Title: FAP148 Cation Channel Domain Flagellar Associated Protein 148___(1 of 1) PTHR22847//PTHR22847:SF493 - WD40 REPEAT PROTEIN // SUBFAMILY NOT NAMED in Chlamydomonas reinhardtii

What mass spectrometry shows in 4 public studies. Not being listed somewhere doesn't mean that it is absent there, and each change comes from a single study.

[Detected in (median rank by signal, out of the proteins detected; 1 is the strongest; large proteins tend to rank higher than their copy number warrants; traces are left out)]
- cultured cells [no. 2200 of 3500 (1 study)]

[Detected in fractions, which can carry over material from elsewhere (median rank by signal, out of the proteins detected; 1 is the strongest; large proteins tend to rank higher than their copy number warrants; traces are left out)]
- flagella, membrane and matrix [no. 59 of 560 (1 study)]
- cilia [no. 200 of 940 (1 study)]

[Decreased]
- high light for 24 h vs normal light — Chlamydomonas reinhardtii cells grown photoautotrophically in TP medium (strains CC-124, CC-125 and CC-4375 IFT46::YFP) — 1.8x (n=12)

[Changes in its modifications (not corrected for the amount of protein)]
- S1168 phosphorylation (CHLRE_10g434600v5): high light for 24 h vs normal light — Chlamydomonas reinhardtii cells grown photoautotrophically in TP medium (strains CC-124, CC-125 and CC-4375 IFT46::YFP) — 3.7x higher (n=12)
- S1835 phosphorylation (CHLRE_10g434600v5): high light for 24 h vs normal light — Chlamydomonas reinhardtii cells grown photoautotrophically in TP medium (strains CC-124, CC-125 and CC-4375 IFT46::YFP) — 13x higher (n=12)